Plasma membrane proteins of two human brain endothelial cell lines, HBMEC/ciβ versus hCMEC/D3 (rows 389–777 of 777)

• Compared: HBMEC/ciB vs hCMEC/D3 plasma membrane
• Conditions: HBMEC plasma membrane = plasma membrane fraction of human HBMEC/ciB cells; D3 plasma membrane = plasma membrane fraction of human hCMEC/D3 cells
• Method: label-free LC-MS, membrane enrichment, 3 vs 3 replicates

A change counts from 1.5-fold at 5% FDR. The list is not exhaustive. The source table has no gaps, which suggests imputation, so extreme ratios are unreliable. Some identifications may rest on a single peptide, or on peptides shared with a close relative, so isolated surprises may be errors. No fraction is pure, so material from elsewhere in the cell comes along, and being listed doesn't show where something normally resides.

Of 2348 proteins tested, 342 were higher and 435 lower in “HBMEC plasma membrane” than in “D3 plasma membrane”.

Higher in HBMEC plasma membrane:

| Gene | Accession | Fold | Same direction in |
| --- | --- | --- | --- |
| PSMD14 | O00487 | 2× | 3/3 |
| AK1 | P00568 | 2× | 3/3 |
| CPNE2 | Q96FN4 | 1.9× | 3/3 |
| PAICS | P22234 | 1.9× | 3/3 |
| HSPG2 | P98160 | 1.9× | 3/3 |
| PDIA5 | Q14554 | 1.9× | 3/3 |
| PLS3 | P13797 | 1.9× | 3/3 |
| TM4SF1 | P30408 | 1.9× | 3/3 |
| ECE1 | P42892 | 1.9× | 3/3 |
| ACADSB | P45954 | 1.9× | 3/3 |
| EEF1D | P29692 | 1.9× | 3/3 |
| PEF1 | Q9UBV8 | 1.9× | 3/3 |
| PPP2R1A | P30153 | 1.9× | 3/3 |
| UBTD1 | Q9HAC8 | 1.9× | 3/3 |
| PCYT1A | P49585 | 1.9× | 3/3 |
| TUBB6 | Q9BUF5 | 1.9× | 3/3 |
| EIF2AK2 | P19525 | 1.9× | 3/3 |
| RUVBL2 | Q9Y230 | 1.9× | 3/3 |
| TUBB2A | Q13885 | 1.9× | 3/3 |
| GNG10 | P50151 | 1.8× | 3/3 |
| PEDS1-UBE2V1 | I3L0A0 | 1.8× | 3/3 |
| PIEZO1 | Q92508 | 1.8× | 3/3 |
| SPTLC2 | O15270 | 1.8× | 3/3 |
| SERPINB9 | P50453 | 1.8× | 3/3 |
| EIF4G1 | Q04637 | 1.8× | 3/3 |
| CLDN11 | O75508 | 1.8× | 3/3 |
| JAK1 | P23458 | 1.8× | 3/3 |
| PRKACA | P17612 | 1.8× | 3/3 |
| VIM | P08670 | 1.8× | 3/3 |
| BCAT2 | O15382 | 1.8× | 3/3 |
| PSMB6 | P28072 | 1.8× | 3/3 |
| GRPEL1 | Q9HAV7 | 1.8× | 3/3 |
| FKBP10 | Q96AY3 | 1.8× | 3/3 |
| ITGA6 | P23229 | 1.8× | 3/3 |
| GFM1 | Q96RP9 | 1.8× | 3/3 |
| QARS1 | P47897 | 1.8× | 3/3 |
| TUBA1A | Q71U36 | 1.8× | 3/3 |
| GDI2 | P50395 | 1.8× | 3/3 |
| PAFAH1B2 | P68402 | 1.8× | 3/3 |
| SUMO2 | P61956 | 1.8× | 3/3 |
| CACYBP | Q9HB71 | 1.7× | 3/3 |
| HIGD1A | Q9Y241 | 1.7× | 3/3 |
| PAPSS2 | O95340 | 1.7× | 3/3 |
| EIF4A1 | P60842 | 1.7× | 3/3 |
| PLOD1 | Q02809 | 1.7× | 3/3 |
| DHX15 | O43143 | 1.7× | 3/3 |
| CDK1 | P06493 | 1.7× | 3/3 |
| RUVBL1 | Q9Y265 | 1.7× | 3/3 |
| ERAP2 | Q6P179 | 1.7× | 3/3 |
| PTGES3 | Q15185 | 1.7× | 3/3 |
| HSPA4 | P34932 | 1.7× | 3/3 |
| ALDOA | P04075 | 1.7× | 3/3 |
| FASN | P49327 | 1.7× | 3/3 |
| MT1M | Q8N339 | 1.7× | 3/3 |
| UBE2N | P61088 | 1.7× | 3/3 |
| RGS19 | P49795 | 1.7× | 3/3 |
| CTSL | P07711 | 1.7× | 3/3 |
| NDUFAF3 | Q9BU61 | 1.7× | 3/3 |
| PGK1 | P00558 | 1.7× | 3/3 |
| APP | P05067 | 1.7× | 3/3 |
| S100A6 | P06703 | 1.7× | 3/3 |
| PSMC1 | P62191 | 1.7× | 3/3 |
| PRDX6 | P30041 | 1.7× | 3/3 |
| ROCK2 | O75116 | 1.7× | 3/3 |
| UNC45A | Q9H3U1 | 1.7× | 3/3 |
| PDCD6 | O75340 | 1.6× | 3/3 |
| TMEM70 | Q9BUB7 | 1.6× | 3/3 |
| ATP1B1 | P05026 | 1.6× | 3/3 |
| CTSC | P53634 | 1.6× | 3/3 |
| ELOC | Q15369 | 1.6× | 3/3 |
| NUDT5 | Q9UKK9 | 1.6× | 3/3 |
| WDR1 | O75083 | 1.6× | 3/3 |
| MYADM | Q96S97 | 1.6× | 3/3 |
| CHP1 | Q99653 | 1.6× | 3/3 |
| ANP32E | Q9BTT0 | 1.6× | 3/3 |
| CAV1 | Q03135 | 1.6× | 3/3 |
| CD276 | Q5ZPR3 | 1.6× | 3/3 |
| MMP14 | P50281 | 1.6× | 3/3 |
| BCAP31 | P51572 | 1.6× | 3/3 |
| ENO1 | P06733 | 1.6× | 3/3 |
| ANXA7 | P20073 | 1.6× | 3/3 |
| PFKL | P17858 | 1.6× | 3/3 |
| ETF1 | P62495 | 1.6× | 3/3 |
| PRPS1 | P60891 | 1.6× | 3/3 |
| VAMP5 | O95183 | 1.6× | 3/3 |
| PLD1 | Q13393 | 1.6× | 3/3 |
| LYN | P07948 | 1.6× | 3/3 |
| PDCD5 | O14737 | 1.6× | 3/3 |
| PPP2CA | P67775 | 1.6× | 3/3 |
| PITRM1 | Q5JRX3 | 1.6× | 3/3 |
| IFI16 | Q16666 | 1.6× | 3/3 |
| BTF3 | P20290 | 1.6× | 3/3 |
| CRTAP | O75718 | 1.6× | 3/3 |
| PCYOX1 | Q9UHG3 | 1.6× | 3/3 |
| OLA1 | Q9NTK5 | 1.6× | 3/3 |
| NUDC | Q9Y266 | 1.6× | 3/3 |
| ACTN4 | O43707 | 1.6× | 3/3 |
| PGAM1 | P18669 | 1.6× | 3/3 |
| EFNB1 | P98172 | 1.6× | 3/3 |
| CTSS | P25774 | 1.6× | 3/3 |
| EIF5A | P63241 | 1.6× | 3/3 |
| ZYX | Q15942 | 1.6× | 3/3 |
| AGPS | O00116 | 1.6× | 3/3 |
| MAPRE1 | Q15691 | 1.6× | 3/3 |
| GNPDA1 | P46926 | 1.6× | 3/3 |
| CPT1A | P50416 | 1.6× | 3/3 |
| YWHAG | P61981 | 1.6× | 3/3 |
| GSN | P06396 | 1.6× | 3/3 |
| RBBP7 | Q16576 | 1.6× | 3/3 |
| ARHGDIA | P52565 | 1.6× | 3/3 |
| PEBP1 | P30086 | 1.6× | 3/3 |
| IDH1 | O75874 | 1.6× | 3/3 |
| DDAH2 | O95865 | 1.6× | 3/3 |
| RHOC | P08134 | 1.6× | 3/3 |
| SLC9A1 | P19634 | 1.6× | 3/3 |
| TMEM126A | Q9H061 | 1.6× | 3/3 |
| S100A16 | Q96FQ6 | 1.6× | 3/3 |
| FLNC | Q14315 | 1.6× | 3/3 |
| MIX23 | Q4VC31 | 1.6× | 3/3 |
| CLPTM1L | Q96KA5 | 1.6× | 3/3 |
| TXNRD1 | Q16881 | 1.5× | 3/3 |
| FLNB | O75369 | 1.5× | 3/3 |
| IPO7 | O95373 | 1.5× | 3/3 |
| CSTB | P04080 | 1.5× | 3/3 |
| CAPRIN1 | Q14444 | 1.5× | 3/3 |
| PON2 | Q15165 | 1.5× | 3/3 |
| PRKCA | P17252 | 1.5× | 3/3 |
| ICAM1 | P05362 | 1.5× | 3/3 |
| RCN1 | Q15293 | 1.5× | 3/3 |
| VTA1 | Q9NP79 | 1.5× | 3/3 |
| YBX1 | P67809 | 1.5× | 3/3 |
| EEF1A1 | P68104 | 1.5× | 3/3 |
| DDX5 | P17844 | 1.5× | 3/3 |
| HMGB2 | P26583 | 1.5× | 3/3 |
| TXN | P10599 | 1.5× | 3/3 |
| CD9 | P21926 | 1.5× | 3/3 |
| GM2A | P17900 | 1.5× | 3/3 |
| KPNA2 | P52292 | 1.5× | 3/3 |
| AHCY | P23526 | 1.5× | 3/3 |
| N/A | H3BN98 | 1.5× | 3/3 |
| EEF2 | P13639 | 1.5× | 3/3 |
| PA2G4 | Q9UQ80 | 1.5× | 3/3 |
| SWAP70 | Q9UH65 | 1.5× | 3/3 |
| NARS1 | O43776 | 1.5× | 3/3 |
| PPT1 | P50897 | 1.5× | 3/3 |
| TXNDC12 | O95881 | 1.5× | 3/3 |
| QPCTL | Q9NXS2 | 1.5× | 3/3 |
| SAR1A | Q9NR31 | 1.5× | 3/3 |

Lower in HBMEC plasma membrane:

| Gene | Protein id | Fold | Same direction in |
| --- | --- | --- | --- |
| HSPA5 | P11021 | 2.3× | 3/3 |
| TMT1A | Q9H8H3 | 2.3× | 3/3 |
| LAMP2 | P13473 | 2.3× | 3/3 |
| TMED2 | Q15363 | 2.3× | 3/3 |
| CYB5A | P00167 | 2.3× | 3/3 |
| CD46 | P15529 | 2.3× | 3/3 |
| PDCD1LG2 | Q9BQ51 | 2.3× | 3/3 |
| SCFD1 | Q8WVM8 | 2.3× | 3/3 |
| GK | P32189 | 2.3× | 3/3 |
| GOLPH3 | Q9H4A6 | 2.3× | 3/3 |
| MPST | P25325 | 2.3× | 3/3 |
| DHRS7 | Q9Y394 | 2.3× | 3/3 |
| CCPG1 | Q9ULG6 | 2.3× | 3/3 |
| CNN2 | Q99439 | 2.3× | 3/3 |
| PPFIBP1 | Q86W92 | 2.3× | 3/3 |
| ATP6V1E1 | P36543 | 2.3× | 3/3 |
| LAMTOR3 | Q9UHA4 | 2.3× | 3/3 |
| MTHFD2 | P13995 | 2.3× | 3/3 |
| CYP27A1 | Q02318 | 2.3× | 3/3 |
| UGDH | O60701 | 2.2× | 3/3 |
| GOLGB1 | Q14789 | 2.2× | 3/3 |
| AGTRAP | Q6RW13 | 2.2× | 3/3 |
| FDXR | P22570 | 2.2× | 3/3 |
| VAPB | O95292 | 2.2× | 3/3 |
| ACADS | P16219 | 2.2× | 3/3 |
| SLC11A2 | P49281 | 2.2× | 3/3 |
| RFTN1 | Q14699 | 2.2× | 3/3 |
| ANPEP | P15144 | 2.2× | 3/3 |
| TMEM43 | Q9BTV4 | 2.2× | 3/3 |
| HIBADH | P31937 | 2.2× | 3/3 |
| CISD2 | Q8N5K1 | 2.2× | 3/3 |
| P2RX4 | Q99571 | 2.2× | 3/3 |
| ASPH | Q12797 | 2.1× | 3/3 |
| TNFRSF10B | O14763 | 2.1× | 3/3 |
| FAM210B | Q96KR6 | 2.1× | 3/3 |
| CDK5RAP3 | Q96JB5 | 2.1× | 3/3 |
| FERMT2 | Q96AC1 | 2.1× | 3/3 |
| ERMP1 | Q7Z2K6 | 2.1× | 3/3 |
| SLC12A4 | Q9UP95 | 2.1× | 3/3 |
| TMEM192 | Q8IY95 | 2.1× | 3/3 |
| SDCBP | O00560 | 2.1× | 3/3 |
| SDF2L1 | Q9HCN8 | 2.1× | 3/3 |
| NUMB | P49757 | 2.1× | 3/3 |
| AIDA | Q96BJ3 | 2.1× | 3/3 |
| SPAG1 | Q07617 | 2.1× | 3/3 |
| FKBP2 | P26885 | 2.1× | 3/3 |
| LMAN1 | P49257 | 2.1× | 3/3 |
| HSD17B10 | Q99714 | 2.1× | 3/3 |
| RNF13 | O43567 | 2.1× | 3/3 |
| EPS15L1 | Q9UBC2 | 2.1× | 3/3 |
| IKBIP | Q70UQ0 | 2.1× | 3/3 |
| LIN7C | Q9NUP9 | 2.1× | 3/3 |
| CALR | P27797 | 2.1× | 3/3 |
| PPIC | P45877 | 2.1× | 3/3 |
| MFF | Q9GZY8 | 2× | 3/3 |
| HACL1 | Q9UJ83 | 2× | 3/3 |
| PIP4P2 | Q8N4L2 | 2× | 3/3 |
| PICALM | Q13492 | 2× | 3/3 |
| CD58 | P19256 | 2× | 3/3 |
| GOSR1 | O95249 | 2× | 3/3 |
| DRAM2 | Q6UX65 | 2× | 3/3 |
| ATP6V1C1 | P21283 | 2× | 3/3 |
| NIPSNAP1 | Q9BPW8 | 2× | 3/3 |
| RTN4 | Q9NQC3 | 2× | 3/3 |
| PI4K2A | Q9BTU6 | 2× | 3/3 |
| NT5DC3 | Q86UY8 | 2× | 3/3 |
| ACOT8 | O14734 | 2× | 3/3 |
| SRP19 | P09132 | 2× | 3/3 |
| AP2A2 | O94973 | 2× | 3/3 |
| NDUFV1 | P49821 | 2× | 3/3 |
| CYP20A1 | Q6UW02 | 1.9× | 3/3 |
| GPR89B | P0CG08 | 1.9× | 3/3 |
| PRDX5 | P30044 | 1.9× | 3/3 |
| MYH9 | P35579 | 1.9× | 3/3 |
| NDUFAF2 | Q8N183 | 1.9× | 3/3 |
| TUBG1 | P23258 | 1.9× | 3/3 |
| CAVIN3 | Q969G5 | 1.9× | 3/3 |
| TMEM106B | Q9NUM4 | 1.9× | 3/3 |
| B2M | P61769 | 1.9× | 3/3 |
| PXDN | Q92626 | 1.9× | 3/3 |
| SPNS1 | Q9H2V7 | 1.9× | 3/3 |
| SLC25A1 | P53007 | 1.9× | 3/3 |
| MEAK7 | Q6P9B6 | 1.9× | 3/3 |
| MCFD2 | Q8NI22 | 1.9× | 3/3 |
| IGF1R | P08069 | 1.9× | 3/3 |
| STX7 | O15400 | 1.9× | 3/3 |
| OXCT1 | P55809 | 1.9× | 3/3 |
| CLINT1 | Q14677 | 1.9× | 3/3 |
| H2AC1 | Q96QV6 | 1.9× | 3/3 |
| QSOX2 | Q6ZRP7 | 1.9× | 3/3 |
| GLIPR1 | P48060 | 1.9× | 3/3 |
| SEL1L | Q9UBV2 | 1.9× | 3/3 |
| EXOC6B | Q9Y2D4 | 1.9× | 3/3 |
| HMGCL | P35914 | 1.9× | 3/3 |
| FN1 | P02751 | 1.9× | 3/3 |
| PALM2AKAP2 | Q9Y2D5 | 1.8× | 3/3 |
| TSPAN4 | O14817 | 1.8× | 3/3 |
| AP1B1 | Q10567 | 1.8× | 3/3 |
| MYL12A | P19105 | 1.8× | 3/3 |
| TM9SF4 | Q92544 | 1.8× | 3/3 |
| YIPF5 | Q969M3 | 1.8× | 3/3 |
| DDX21 | Q9NR30 | 1.8× | 3/3 |
| TMED7 | Q9Y3B3 | 1.8× | 3/3 |
| LIMA1 | Q9UHB6 | 1.8× | 3/3 |
| PIP4P1 | Q86T03 | 1.8× | 3/3 |
| P4HA2 | O15460 | 1.8× | 3/3 |
| U2AF2 | P26368 | 1.8× | 3/3 |
| MANF | P55145 | 1.8× | 3/3 |
| GYPC | P04921 | 1.8× | 3/3 |
| MCOLN1 | Q9GZU1 | 1.8× | 3/3 |
| NDUFS5 | O43920 | 1.8× | 3/3 |
| SLC33A1 | O00400 | 1.8× | 3/3 |
| DARS2 | Q6PI48 | 1.8× | 3/3 |
| SLC2A3 | P11169 | 1.8× | 3/3 |
| ERAP1 | Q9NZ08 | 1.8× | 3/3 |
| YIPF6 | Q96EC8 | 1.8× | 3/3 |
| SPRYD4 | Q8WW59 | 1.8× | 3/3 |
| UFL1 | O94874 | 1.8× | 3/3 |
| SLC39A1 | Q9NY26 | 1.8× | 3/3 |
| PI4KA | P42356 | 1.8× | 3/3 |
| GPX8 | Q8TED1 | 1.8× | 3/3 |
| NPC1 | O15118 | 1.8× | 3/3 |
| DHRS4 | Q9BTZ2 | 1.8× | 3/3 |
| ACSL3 | O95573 | 1.8× | 3/3 |
| SLC35F6 | Q8N357 | 1.8× | 3/3 |
| RRBP1 | Q9P2E9 | 1.8× | 3/3 |
| TMEM87A | Q8NBN3 | 1.8× | 3/3 |
| PEX11B | O96011 | 1.8× | 3/3 |
| GBA1 | P04062 | 1.8× | 3/3 |
| BANF1 | O75531 | 1.8× | 3/3 |
| MGME1 | Q9BQP7 | 1.7× | 3/3 |
| NDUFB1 | O75438 | 1.7× | 3/3 |
| EFR3A | Q14156 | 1.7× | 3/3 |
| ATP6V0A1 | Q93050 | 1.7× | 3/3 |
| PRKCD | Q05655 | 1.7× | 3/3 |
| MYOF | Q9NZM1 | 1.7× | 3/3 |
| NDUFS1 | P28331 | 1.7× | 3/3 |
| TMEM245 | Q9H330 | 1.7× | 3/3 |
| GLMP | Q8WWB7 | 1.7× | 3/3 |
| RMDN3 | Q96TC7 | 1.7× | 3/3 |
| TMED5 | Q9Y3A6 | 1.7× | 3/3 |
| ABCD3 | P28288 | 1.7× | 3/3 |
| SPRYD7 | Q5W111 | 1.7× | 3/3 |
| RAB1A | P62820 | 1.7× | 3/3 |
| TMED1 | Q13445 | 1.7× | 3/3 |
| KDELR2 | P33947 | 1.7× | 3/3 |
| FARSB | Q9NSD9 | 1.7× | 3/3 |
| RAB5B | P61020 | 1.7× | 3/3 |
| PAM16 | Q9Y3D7 | 1.7× | 3/3 |
| DNAJC3 | Q13217 | 1.7× | 3/3 |
| RABL3 | Q5HYI8 | 1.7× | 3/3 |
| OSBPL8 | Q9BZF1 | 1.7× | 3/3 |
| XRCC5 | P13010 | 1.7× | 3/3 |
| P4HA1 | P13674 | 1.7× | 3/3 |
| DHCR24 | Q15392 | 1.7× | 3/3 |
| TRAM1 | Q15629 | 1.7× | 3/3 |
| TAPBP | O15533 | 1.7× | 3/3 |
| CTTN | Q14247 | 1.7× | 3/3 |
| MT-CO2 | P00403 | 1.7× | 3/3 |
| MFSD1 | Q9H3U5 | 1.7× | 3/3 |
| HMOX1 | P09601 | 1.7× | 3/3 |
| MIA3 | Q5JRA6 | 1.7× | 3/3 |
| MPDU1 | O75352 | 1.7× | 3/3 |
| MRPS10 | P82664 | 1.7× | 3/3 |
| MTHFD1 | P11586 | 1.6× | 3/3 |
| AP1M1 | Q9BXS5 | 1.6× | 3/3 |
| COX6B1 | P14854 | 1.6× | 3/3 |
| ATIC | P31939 | 1.6× | 3/3 |
| H4C1 | P62805 | 1.6× | 3/3 |
| SLC49A4 | Q96SL1 | 1.6× | 3/3 |
| TXN2 | Q99757 | 1.6× | 3/3 |
| HPCAL1 | P37235 | 1.6× | 3/3 |
| PTPN1 | P18031 | 1.6× | 3/3 |
| MYO1B | O43795 | 1.6× | 3/3 |
| NCL | P19338 | 1.6× | 3/3 |
| ABCC4 | O15439 | 1.6× | 3/3 |
| MIF | P14174 | 1.6× | 3/3 |
| NDUFA2 | O43678 | 1.6× | 3/3 |
| ARL8B | Q9NVJ2 | 1.6× | 3/3 |
| CD47 | Q08722 | 1.6× | 3/3 |
| DNAJA3 | Q96EY1 | 1.6× | 3/3 |
| DBNL | Q9UJU6 | 1.6× | 3/3 |
| ATP6V1F | Q16864 | 1.6× | 3/3 |
| PREB | Q9HCU5 | 1.6× | 3/3 |
| SQSTM1 | Q13501 | 1.6× | 3/3 |
| COX6C | P09669 | 1.6× | 3/3 |
| LGALS1 | P09382 | 1.6× | 3/3 |
| TOM1 | O60784 | 1.6× | 3/3 |
| TSPAN6 | O43657 | 1.6× | 3/3 |
| RPL38 | P63173 | 1.6× | 3/3 |
| H1-2 | P16403 | 1.6× | 3/3 |
| NECAP2 | Q9NVZ3 | 1.6× | 3/3 |
| BCL2L13 | Q9BXK5 | 1.6× | 3/3 |
| KIAA0319L | Q8IZA0 | 1.6× | 3/3 |
| SLC25A40 | Q8TBP6 | 1.6× | 3/3 |
| LMAN2 | Q12907 | 1.6× | 3/3 |
| G6PD | P11413 | 1.6× | 3/3 |
| TJP1 | Q07157 | 1.6× | 3/3 |
| NDUFA10 | O95299 | 1.6× | 3/3 |
| CALU | O43852 | 1.6× | 3/3 |
| VAC14 | Q08AM6 | 1.6× | 3/3 |
| ARMCX3 | Q9UH62 | 1.6× | 3/3 |
| XRCC6 | P12956 | 1.6× | 3/3 |
| SLC4A7 | Q9Y6M7 | 1.6× | 3/3 |
| MACROD1 | Q9BQ69 | 1.6× | 3/3 |
| APMAP | Q9HDC9 | 1.6× | 3/3 |
| TMED4 | Q7Z7H5 | 1.6× | 3/3 |
| TMED9 | Q9BVK6 | 1.6× | 3/3 |
| NDUFA12 | Q9UI09 | 1.6× | 3/3 |
| PARVA | Q9NVD7 | 1.6× | 3/3 |
| NDUFA9 | Q16795 | 1.6× | 3/3 |
| PYCR2 | Q96C36 | 1.5× | 3/3 |
| FARSA | Q9Y285 | 1.5× | 3/3 |
| AP1G1 | O43747 | 1.5× | 3/3 |
| TMED10 | P49755 | 1.5× | 3/3 |
| PEX14 | O75381 | 1.5× | 3/3 |
| YARS2 | Q9Y2Z4 | 1.5× | 3/3 |
| TSPAN3 | O60637 | 1.5× | 3/3 |
| ACO2 | Q99798 | 1.5× | 3/3 |
| FKBP5 | Q13451 | 1.5× | 3/3 |
| CFL2 | Q9Y281 | 1.5× | 3/3 |
| SLC30A1 | Q9Y6M5 | 1.5× | 3/3 |
| WDFY1 | Q8IWB7 | 1.5× | 3/3 |
| FIS1 | Q9Y3D6 | 1.5× | 3/3 |
| SLC25A22 | Q9H936 | 1.5× | 3/3 |
| SLC12A9 | Q9BXP2 | 1.5× | 3/3 |
| TSPO | P30536 | 1.5× | 3/3 |
| ATP6V0D1 | P61421 | 1.5× | 3/3 |
| SOAT1 | P35610 | 1.5× | 3/3 |
| TMEM214 | Q6NUQ4 | 1.5× | 3/3 |
| TMX1 | Q9H3N1 | 1.5× | 3/3 |
| HSP90B1 | P14625 | 1.5× | 3/3 |
| PPP1R18 | Q6NYC8 | 1.5× | 3/3 |
| VKORC1L1 | Q8N0U8 | 1.5× | 3/3 |
| SHMT2 | P34897 | 1.5× | 3/3 |
| SLC16A3 | O15427 | 1.5× | 3/3 |
| DNM2 | P50570 | 1.5× | 3/3 |
| NHERF1 | O14745 | 1.5× | 3/3 |
| ARVCF | O00192 | 1.5× | 3/3 |
| RAB27A | P51159 | 1.5× | 3/3 |
| PGRMC2 | O15173 | 1.5× | 3/3 |